== SPBC3D6.12 (Uncharacterized WD repeat-containing protein C3D6.12), Schizosaccharomyces pombe ==

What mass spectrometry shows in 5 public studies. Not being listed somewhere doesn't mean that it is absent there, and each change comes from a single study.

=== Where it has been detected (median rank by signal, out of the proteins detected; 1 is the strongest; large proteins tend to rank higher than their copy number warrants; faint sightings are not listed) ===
- cultured cells | #960 of 2400 (3 studies, 870 to 1500)

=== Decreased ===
- fission yeast p41-nmt1:slp1 cells grown in EMM; thiamine (4 h, slp1 repression) vs 0 h: 1.6-fold (n=4)
- fission yeast p41-nmt1:slp1 cells grown in EMM; thiamine (5 h, slp1 repression) vs 0 h: 1.6-fold (n=4)
- fission yeast p41-nmt1:slp1 cells grown in EMM; thiamine (6 h, slp1 repression) vs 0 h: 1.8-fold (n=4)
- Schizosaccharomyces pombe whole-cell lysates; phosphate-free medium for 4 h vs before starvation: 1.3-fold
- Schizosaccharomyces pombe whole-cell lysates; phosphate-free medium for 8 h vs before starvation: 1.5-fold
- Schizosaccharomyces pombe whole-cell lysates; phosphate-free medium for 12 h vs before starvation: 1.5-fold
- Schizosaccharomyces pombe whole-cell lysates; phosphate-free medium for 24 h vs before starvation: 1.5-fold

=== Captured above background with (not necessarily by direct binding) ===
- Protein A pull-downs from Schizosaccharomyces pombe cells; Bin3-Protein A pull-down vs untagged control pull-down: quantified only in Bin3 bait (n=2)